== Corin – corin, serine peptidase, Rattus norvegicus ==

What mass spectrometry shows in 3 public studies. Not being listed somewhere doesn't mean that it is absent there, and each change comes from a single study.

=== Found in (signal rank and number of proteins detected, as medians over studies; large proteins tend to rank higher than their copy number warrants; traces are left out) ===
  left atrium  no. 1600 of 5600 (1 study)
  right atrium  no. 1800 of 5700 (1 study)
  heart  no. 2400 of 6700 (1 study)
  right ventricle  no. 2900 of 5300 (1 study)
  left ventricle  no. 3200 of 5400 (1 study)

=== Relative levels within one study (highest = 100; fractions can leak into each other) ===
  left atrium 100, right atrium 85, right ventricle 24, left ventricle 19

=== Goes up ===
  Tbx18 transduction vs GFP transduction, in neonatal rat ventricular myocytes in culture: 2.9× (n=5)

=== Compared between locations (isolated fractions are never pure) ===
  left atrium vs left ventricle, in heart tissue of rats: 4.9× higher (n=3)
  right atrium vs right ventricle, in heart tissue of rats: 3.1× higher (n=3)